**Mrpl1 Large ribosomal subunit protein uL1m in Mus musculus**

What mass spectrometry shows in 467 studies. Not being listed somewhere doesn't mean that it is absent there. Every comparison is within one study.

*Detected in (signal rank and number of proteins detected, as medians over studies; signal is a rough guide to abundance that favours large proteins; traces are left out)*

hepatoma cells | #780 of 8600 (1 study)
blood myeloid cells | #930 of 6000 (1 study)
ML-1 cells | #1100 of 7000 (1 study)
colon epithelium (Mus musculus with Citrobacter rodentium) | #1100 of 6300 (1 study)
KPK cells | #950 of 3700 (1 study)
KP-1 cells | #990 of 3600 (1 study)
bone marrow inflammatory monocytes | #1400 of 6700 (1 study)
intestinal epithelial cells | #1500 of 7300 (1 study)
E0771 cells | #1400 of 6000 (1 study)
skeletal muscle fibers | #810 of 1800 (1 study)
diaphragm | #1500 of 6100 (1 study)
heart left ventricle | #1200 of 4200 (5 studies, 870 to 1500)
pluripotent stem cells | #1600 of 7000 (1 study)
cardiomyocytes | #850 of 1800 (3 studies, 700 to 1000)
brown adipose tissue | #1400 of 4500 (10 studies, middle half 1100 to 1600)
NSC-34 cells | #1700 of 6300 (1 study)
N9 microglia | #1700 of 6300 (1 study)
hematopoietic progenitor cells | #1700 of 6600 (1 study)
IMG microglial cells | #1900 of 7700 (2 studies, 1700 to 2100)
intestinal organoids | #1500 of 4600 (3 studies, 1400 to 2600)
colon epithelial cells | #1700 of 5800 (4 studies, 1200 to 2000)
heart | #1400 of 3900 (29 studies, middle half 1200 to 1900)
gastric epithelial cells | #1500 of 4400 (1 study)
adipose tissue | #1900 of 6500 (1 study)
lymph node T cells | #2000 of 7000 (1 study)
right ventricle | #1700 of 4900 (3 studies, 1100 to 1700)
left atrium | #1700 of 5300 (2 studies)
iKras PDAC cells | #1700 of 5100 (1 study)
left ventricle | #1700 of 4800 (5 studies, 1200 to 2100)
blood progenitor cells | #2200 of 8300 (1 study)
right atrium | #1800 of 5500 (2 studies, 1700 to 1900)
LLC cells | #1800 of 5500 (1 study)
heart infarct border zone | #1400 of 2900 (1 study)
LM3 cells | #1900 of 5800 (1 study)
Neuro-2a cells | #2100 of 6900 (3 studies, 1900 to 2300)
kidney medullary cells | #1700 of 4200 (1 study)
pancreatic cancer organoids | #1900 of 5100 (1 study)
RAW264.7 cells | #1900 of 5100 (4 studies, 1400 to 2300)
B16 cells | #2000 of 5600 (1 study)
muscle satellite cells | #1400 of 2700 (1 study)
B16-F10 cells | #2300 of 7400 (1 study)
embryo | #2000 of 5700 (1 study)
cortical cultures | #1700 of 4200 (1 study)
Y1 cells | #1600 of 3400 (1 study)
kidney tubules | #2100 of 6100 (2 studies, 2000 to 2200)
primary hepatocytes | #1900 of 4900 (2 studies, 1600 to 2200)
primary myoblasts | #1900 of 5000 (2 studies, 1400 to 2500)
Th2 cells | #2300 of 7200 (2 studies, 2200 to 2400)
osteoclasts | #1600 of 3400 (1 study)
preCFU-E bone marrow progenitors | #1800 of 4400 (1 study)
head | #2100 of 5800 (1 study)
BV-2 cells | #2200 of 6200 (3 studies, 2100 to 3300)
fibroblasts | #2300 of 6400 (2 studies, 2000 to 2500)
cortical neurons (Mus musculus with West Nile virus) | #2000 of 4800 (1 study)
activated splenocytes | #2000 of 5000 (1 study)
J774A.1 cells | #2200 of 5900 (1 study)
C2C12 myotubes | #2100 of 5300 (2 studies, 1900 to 2300)
mIMCD-3 cells | #2000 of 5100 (2 studies, 2000 to 2100)
liver-recruited macrophages | #2000 of 4600 (1 study)
distal colon | #2300 of 6000 (1 study)
MEF cells | #2100 of 5100 (1 study)
liver | #2100 of 5200 (67 studies, middle half 1700 to 2600)
primary neurons | #2800 of 9200 (1 study)
muscle stem cells | #2400 of 6900 (1 study)
proximal colon | #2300 of 5900 (1 study)
cortical cultures (Mus musculus with Human alphaherpesvirus 1) | #1900 of 4100 (1 study)
spinal cord stem cell cultures | #2700 of 7700 (1 study)
mixed forebrain culture | #1700 of 3300 (1 study)
intestine | #2600 of 7600 (3 studies, 1200 to 4000)
immortalized macrophages | #2100 of 4900 (1 study)
neuroblastoma tumor | #2800 of 8200 (2 studies, 2300 to 3300)
intestinal crypts | #2000 of 4100 (1 study)
embryonic stem cells | #2200 of 5000 (25 studies, middle half 1800 to 2700)
MH22a cells | #2400 of 6300 (1 study)
T cells | #2500 of 6800 (2 studies, 2000 to 3100)
embryo head | #2700 of 7400 (1 study)
ileum | #2400 of 6100 (1 study)
small intestine epithelium | #2100 of 4200 (2 studies, 1800 to 2400)
kidney | #2300 of 5200 (21 studies, middle half 1600 to 2800)
hepatocytes | #2000 of 3900 (5 studies, 1000 to 2200)
small cell lung cancer cells | #2400 of 5700 (1 study)
lung adenocarcinoma cells | #2400 of 5500 (1 study)
retinal progenitor cells | #2200 of 4700 (1 study)
cancer-associated fibroblasts | #2400 of 5500 (1 study)
Hoxb8-derived macrophages | #2300 of 5100 (2 studies, 1900 to 2800)
soleus muscle | #2300 of 4800 (5 studies, 1700 to 2900)
CLU177 cells | #2100 of 4100 (1 study)
anterior presomitic mesoderm | #2900 of 7500 (1 study)
muscle | #2000 of 3500 (1 study)
epididymal white adipose tissue | #2300 of 4800 (1 study)
mini-oocytes | #2600 of 6000 (1 study)
oocytes | #2300 of 4700 (2 studies, 2000 to 2700)
CD8+ T cells | #2800 of 6700 (11 studies, middle half 1800 to 3000)
cytotoxic T cells | #2700 of 6600 (5 studies, 2200 to 3600)
naive CD8+ T cells | #2200 of 4300 (1 study)
large intestine | #2900 of 7300 (1 study)
spinal cord neural stem cells | #2500 of 5400 (1 study)
neural stem cells | #2200 of 4000 (3 studies, 900 to 3600)
NIH-3T3 cells | #2400 of 4900 (5 studies, 2100 to 3300)
posterior presomitic mesoderm | #2900 of 7400 (1 study)
somites | #3000 of 7500 (1 study)
tibialis anterior muscle | #1900 of 3000 (1 study)
pancreatic cancer cells | #2900 of 7100 (1 study)
ovary | #3100 of 7900 (1 study)
blastocyst | #2300 of 4400 (3 studies, 1900 to 3400)
bone marrow-derived dendritic cells | #1800 of 2600 (1 study)
cardiac outflow tract | #2800 of 6200 (1 study)
lung fibroblasts | #3000 of 7100 (1 study)
embryonic fibroblasts | #2900 of 6400 (19 studies, middle half 2300 to 3200)
T-cell blasts | #2300 of 4100 (1 study)
CD4+ T cells | #3000 of 7100 (6 studies, 2300 to 4200)
glomerulus | #2600 of 5100 (4 studies, 2000 to 3100)
AML12 cells | #2800 of 5800 (2 studies, 2700 to 2800)
forebrain | #3200 of 7600 (1 study)
natural killer cells | #2400 of 4600 (2 studies, 2300 to 2600)
gastruloids | #2600 of 5000 (1 study)
marginal zone B cells | #2600 of 4900 (1 study)
splenic marginal zone B cells | #2600 of 4900 (1 study)
C2C12 cells | #2900 of 6100 (2 studies, 2700 to 3000)
splenic red pulp macrophages | #2900 of 6400 (1 study)
astrocytes | #3100 of 6800 (2 studies, 2700 to 3400)
cortical astrocytes | #3000 of 6500 (1 study)
calvarial osteoblasts | #2600 of 4800 (1 study)
hippocampal neurons | #3200 of 7300 (2 studies, 3100 to 3300)
cecum | #2400 of 4200 (1 study)
MIN6 cells | #3400 of 8300 (1 study)
full-grown oocytes | #2400 of 4200 (1 study)
cortical neurons | #2900 of 5800 (6 studies, 1900 to 4200)
cultured hippocampal neurons | #2500 of 4400 (1 study)
MutuDC cells | #3100 of 6400 (1 study)
colon | #3500 of 8200 (4 studies, 3100 to 3700)
Ba/F3 cells | #2700 of 4900 (3 studies, 1800 to 3500)
small intestine | #3000 of 6000 (2 studies, 2700 to 3300)
thymus | #3400 of 7800 (3 studies, 1800 to 4800)
tenocytes | #3100 of 6200 (1 study)
activated B cells | #3400 of 7800 (2 studies, 2600 to 4200)
cortex | #3200 of 6700 (1 study)
spleen B cells | #3000 of 5900 (2 studies, 2900 to 3100)
B cells | #3200 of 6800 (2 studies, 2800 to 3700)
prefrontal cortex | #3200 of 6400 (1 study)
quadriceps muscle | #2600 of 4200 (2 studies, 1800 to 3300)
skeletal muscle | #2400 of 3800 (7 studies, 1300 to 3800)
Pfa1 cells | #2500 of 4100 (1 study)
colon (Mus musculus with Citrobacter rodentium) | #2700 of 4700 (1 study)
reprogrammed hepatocytes | #2500 of 3800 (1 study)
Hoxb8 progenitor cells | #2800 of 4800 (1 study)
gastrocnemius muscle | #2800 of 4700 (2 studies, 2700 to 2800)
CGR8 cells | #3100 of 6000 (1 study)
stomach | #3500 of 7700 (3 studies, 3100 to 4500)
Th17 cells | #3200 of 6000 (1 study)
spermatogonia | #3200 of 5900 (2 studies, 2400 to 3900)
striatum | #3500 of 7200 (4 studies, 2700 to 4600)
immortalized bone marrow-derived macrophages | #2900 of 5100 (3 studies, 1600 to 3400)
γδT17 cells | #3200 of 6100 (1 study)
bone marrow-derived macrophages | #3200 of 6200 (7 studies, 1600 to 5700)
bEnd.3 cells | #3000 of 5300 (2 studies, 2800 to 3200)
GT1-7 cells | #2500 of 3700 (1 study)
preMegE bone marrow progenitors | #2700 of 4200 (1 study)
Hepa 1-6 cells | #3300 of 6100 (2 studies, 3100 to 3500)
brain | #3500 of 6800 (18 studies, middle half 2900 to 3900)
pancreatic epithelial cells | #3100 of 5400 (1 study)
activated CD4+ T cells | #2800 of 4400 (1 study)
dentate gyrus | #2900 of 4700 (1 study)
cultured microglia | #3500 of 7000 (1 study)
gonadal adipose tissue | #3400 of 6400 (1 study)
thalamus | #4000 of 8800 (1 study)
hippocampus | #3500 of 6500 (15 studies, middle half 3000 to 4100)
jejunum | #3200 of 5400 (3 studies, 2300 to 3700)
gonadal white adipocytes | #3800 of 7600 (1 study)
bone marrow pro/pre-B cells | #2800 of 4200 (1 study)
lung tumor | #2900 of 4400 (1 study)
preosteoclasts | #3300 of 5600 (1 study)
subcutaneous adipose tissue | #4100 of 8700 (1 study)
bone marrow | #3900 of 7600 (2 studies, 3300 to 4500)
pancreas | #3900 of 7400 (2 studies, 3300 to 4400)
pancreatic islets | #4100 of 8400 (3 studies, 3400 to 4900)
hypothalamus | #3700 of 6700 (4 studies, 2600 to 4200)
cerebral cortex | #3800 of 6800 (7 studies, 1700 to 4400)
spleen | #4000 of 7500 (9 studies, middle half 3000 to 4400)
peritoneal macrophages | #3800 of 6800 (1 study)
cerebellum | #3900 of 7000 (2 studies, 3400 to 4400)
visceral adipose tissue | #4400 of 8700 (1 study)
peritoneal exudate cells | #3300 of 4700 (1 study)
femur | #3800 of 6200 (1 study)
dorsal root ganglion | #4300 of 7900 (3 studies, 2700 to 4600)
spermatocytes | #4100 of 7000 (1 study)
round spermatids | #3900 of 6100 (2 studies, 3500 to 4300)
AML cells | #3800 of 5600 (1 study)
testis | #4500 of 7800 (4 studies, 4000 to 5200)
forearm bone | #4100 of 6400 (1 study)
lung | #4700 of 8400 (3 studies, 3900 to 5600)
spinal cord macrophages | #4700 of 8400 (1 study)
pelvis | #4000 of 6100 (1 study)
glomeruli | #5200 of 9700 (1 study)
subcutaneous white adipose tissue | #4400 of 7100 (2 studies, 3500 to 5300)
kidney glomerulus | #5000 of 8800 (1 study)
liver sinusoidal endothelial cells | #4300 of 6500 (1 study)
retina | #4700 of 7700 (1 study)
podocytes | #4800 of 7400 (1 study)
sciatic nerve | #4700 of 7100 (2 studies, 4600 to 4900)
microglia | #4700 of 6800 (4 studies, 1600 to 6200)
thoracic aorta | #5100 of 7900 (1 study)
mammary xenograft tumor (Homo sapiens with Mus musculus) | #5400 of 8300 (1 study)

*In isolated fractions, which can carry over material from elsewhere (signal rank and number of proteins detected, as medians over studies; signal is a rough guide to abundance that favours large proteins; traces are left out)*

macrophages, ribosomes | #180 of 1400 (1 study)
neocortex, 80S ribosomes | #390 of 2200 (1 study)
heart, mitochondria | #320 of 1300 (3 studies, 160 to 380)
heart left ventricle, soluble fraction | #700 of 3800 (1 study)
primary hepatocytes, insoluble fraction | #620 of 2200 (1 study)
brown adipose tissue, mitochondria | #760 of 2900 (2 studies, 440 to 1100)
heart, membranes | #1000 of 4900 (1 study)
brown adipocytes, mitochondria | #830 of 3200 (1 study)
embryonic stem cells, nucleus | #1300 of 6700 (1 study)
stem cells, chromatin | #1200 of 4300 (1 study)
small intestinal epithelial cells, membranes | #1600 of 6400 (1 study)
cerebral cortex, synaptosomes | #1400 of 4800 (1 study)
mesothelial cells, membranes | #1600 of 6000 (1 study)
kidney, nuclear extract | #2000 of 7200 (1 study)
bone marrow, membranes | #2400 of 8500 (1 study)

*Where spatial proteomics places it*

mitochondrion | cortical neurons, liver, E14TG2a cells

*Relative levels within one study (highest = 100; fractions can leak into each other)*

right ventricle 100, left ventricle 83, right atrium 47, left atrium 44
kidney 100, thymus 22, spleen 15, lung 8
BV-2 cells 100, cultured microglia 32, microglia 13
kidney 100, liver 92, brain 54
heart 100, liver 57, kidney 45, large intestine 39, down to lung 11
fractions of 4T1 cells: motile vesicles 100, blebbisomes 55, 2800 g pellet 10, large extracellular vesicles 4, down to small extracellular vesicles 1

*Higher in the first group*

activated vs naive — primary B cells from mouse lymph nodes — 2.5× (n=3)
anti-CD40 (40 h) vs naive — B cells purified from lymph nodes of adult C57BL/6 mice — 1.6× (n=3)
anti-CD40 + IL-4 (40 h) vs naive — B cells purified from lymph nodes of adult C57BL/6 mice — 1.6× (n=3)
anti-IgM (40 h) vs naive — B cells purified from lymph nodes of adult C57BL/6 mice — 2.6× (n=3)
anti-IgM + anti-CD40 (40 h) vs naive — B cells purified from lymph nodes of adult C57BL/6 mice — 2.8× (n=3); this study has 2 more such comparisons
CD3/CD28 activation for 24 h vs non-stimulated, empty vector — primary CD4+ T cells from mice transduced with an empty vector — 1.5× (n=4)
CD3/CD28 activation for 48 h vs non-stimulated, empty vector — primary CD4+ T cells from mice transduced with an empty vector — 2× (n=4)
CD3/CD28 stimulation for 48 h vs not stimulated, Foxk1 knockout — CD8+ T cells from wild-type mice — 1.9× (n=4)
CYLD-deficient vs wild-type, day 3 of reprogramming — mouse embryonic fibroblasts and early iPSC colonies during reprogramming with Yamanaka factors — 1.6× (n=3)
CYLD-deficient vs wild-type, day 4 of reprogramming — mouse embryonic fibroblasts and early iPSC colonies during reprogramming with Yamanaka factors — 1.9× (n=3)
day 3 vs day 0 of reprogramming, wild-type — mouse embryonic fibroblasts and early iPSC colonies during reprogramming with Yamanaka factors — 2.2× (n=3)
day 3 vs day 0 of reprogramming, CYLD-deficient — mouse embryonic fibroblasts and early iPSC colonies during reprogramming with Yamanaka factors — 1.7× (n=3)
CLPP siRNA vs non-targeting control siRNA — mouse embryonic fibroblasts — 1.6× (n=4)
CLPP siRNA vs control, both treated with 1.5 mM IMT for 48 h — mouse embryonic fibroblasts — 3.3× (n=4)
COX10 knockout vs wild type — gastrocnemius muscle of adult male mice — 3.6× (n=3)
cardiac-specific Cox10 knockout vs wild type — heart of young mice — 1.5× (n=5)
Lrpprc knockout vs control — Percoll-purified mitochondria from hearts of mice — 1.7× (n=3)
Apc/Smad4 intestinal cancer cachexia vs wild-type littermates, males — liver of C57BL/6N-background mice — 1.4× (n=2)
liver-specific Lonp1 knockout vs wild type — liver of mice — 1.6× (n=3)
24 h 2D culture of primary hepatocytes vs whole liver — primary hepatocytes isolated from liver of adult male C57BL/6NTac mice and 2D-cultured vs liver of adult male C57BL/6NTac mice — 1.8× (n=8)
cold (5 °C) vs thermoneutral (30 °C), 3 weeks — subcutaneous white adipose tissue of male C57BL/6J mice — 3.2× (n=5)
Mov10l1 conditional knockout vs littermate control — testes of adult mice — 1.6× (n=5)

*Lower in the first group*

MYCi361 vs untreated, both activated — primary B cells from mouse lymph nodes — 1.6× (n=3)
cold (6 °C) for 7 days vs thermoneutrality (30 °C) — crude mitochondrial fraction from brown adipose tissue of adult mice — 1.5× (n=3)
high-fat diet vs normal chow diet — interscapular brown adipose tissue of mice — 1.3× (n=4)
Igf2 GGCT motif deletion vs wild type — C2C12 mouse myoblast cell lysates — 1.6×
sorafenib vs DMSO — C2C12 mouse myotubes — 3.9× (n=3)
Usp30 knockout vs wild type, IL-2 maintained — in vitro activated cytotoxic T lymphocytes from mouse, maintained in IL-2 — 8× (n=4)
Usp30 knockout vs wild type, both restimulated with anti-CD3 for 4.5 h — in vitro activated cytotoxic T lymphocytes from mouse, maintained in IL-2 — 5.9× (n=4)
Usp30 knockout vs wild type, both restimulated with anti-CD3 for 4.5 h plus cycloheximide — in vitro activated cytotoxic T lymphocytes from mouse, maintained in IL-2 — 8.3× (n=4)
1.5 mM IMT (48 h) vs untreated control — mouse embryonic fibroblasts — 3.2× (n=4)
Ssbp1 knockout vs control — ultrapure mitochondria isolated from hearts of 17-week-old mice — 1.9× (n=5)
Polrmt knockout vs control — Percoll-purified mitochondria from hearts of mice — 7.8× (n=9)
Twnk knockout vs control — Percoll-purified mitochondria from hearts of mice — 2.8× (n=3)
Rbm20 R636Q knock-in vs wild type — NP-40 soluble fraction of left ventricles of 14-17 week old mice — 1.5× (n=6)
day 4 neutrophils vs day 0 progenitors, control cells — neutrophils differentiated from mouse Hoxb8 cells for 4 days vs mouse Hoxb8 cell-derived progenitors, before differentiation — 1.9× (n=3)
Pam3CSK4 (100 ng/mL, 6 h) vs untreated — immortalized bone-marrow-derived macrophages from mice — 2.8× (n=3)
Pam3CSK4 priming then transfected lipid IVa vs untreated — immortalized bone-marrow-derived macrophages from mice — 5.8× (n=3)
unilateral ureteral obstruction vs sham operation — kidney of adult mice — quantified only in Sham (n=5)
IMT vs vehicle, both on a chow diet — liver tissue of adult male C57BL/6N mice on a chow diet — 7.3× (n=3)
IMT vs vehicle, both on a high-fat diet — liver tissue of adult male C57BL/6N mice on a high-fat diet — 5.6× (n=3)
IMT vs vehicle, both on a chow diet — ultrapure mitochondria isolated from liver of adult male C57BL/6N mice on a chow diet — 3.4× (n=3)
IMT vs vehicle, both on a high-fat diet — ultrapure mitochondria isolated from liver of adult male C57BL/6N mice on a high-fat diet — 3.9× (n=3)
hepatocyte-specific Atg7 knockout vs control — cytoplasmic fraction of livers from 3-month-old C57BL/6 mice — 1.5×
IgE, IL-4 and IL-33 vs untreated — cultured primary mouse mast cells — 1.7× (n=4)
E17 vs E15.5 — polysome fraction from neocortex of CD-1 mice — 2.1× (n=3)
postnatal day 15 vs day 10 — oocytes isolated from mouse ovaries — 2.6× (n=6)
Pkp2 conditional knockout vs control — right ventricle of mice — 1.5× (n=5)
CAG-TFAM overexpression vs control — skeletal muscle of C57BL/6N mice — 3.3× (n=4)

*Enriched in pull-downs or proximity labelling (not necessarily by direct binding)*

Mta3-FLAG pull-down vs untagged control pull-down — anti-FLAG pull-downs from nuclear extracts of mouse E14 embryonic stem cells — 2× (n=3, technical repeats)
PROX1 pull-down vs control IgG — anti-PROX1 and control IgG chromatin pull-downs from crosslinked nuclear extracts of liver of adult C57BL/6N mice — quantified only in PROX1 (n=4)

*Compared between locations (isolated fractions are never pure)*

MoVes vs small EVs — extracellular vesicles from mouse 4T1 breast cancer cells — 110× higher (n=3)
MoVes vs large EVs — extracellular vesicles from mouse 4T1 breast cancer cells — 22× higher (n=3)
kidney vs brain — Mus musculus — 1.8× higher (n=2)
kidney vs liver, ZT7 — Mus musculus nuclear extract — 1.5× higher (n=3)
left atrium vs left ventricle — heart tissue of mice — 1.9× lower (n=3)
liver vs brain — Mus musculus — 1.7× higher (n=2)
lung vs kidney — Mus musculus — 14× lower (n=3)
lung vs liver, ZT7 — Mus musculus nuclear extract — 2× lower (n=3)
lung vs liver, ZT10 — Mus musculus nuclear extract — 5.1× lower (n=3)
preCFU-E vs preMegE, both wild type — Mus musculus — 2.2× higher (n=3)
right atrium vs right ventricle — heart tissue of mice — 2.1× lower (n=3)
epithelial cell-enriched fraction vs whole jejunum tissue — Mus musculus — 1.6× higher (n=9)
TIS vs parental cell lysate — Mus musculus T-cell blasts — quantified only in CD8 T cells (n=3)
exosomes vs parental cell lysate — Mus musculus T-cell blasts — quantified only in CD8 T cells (n=3)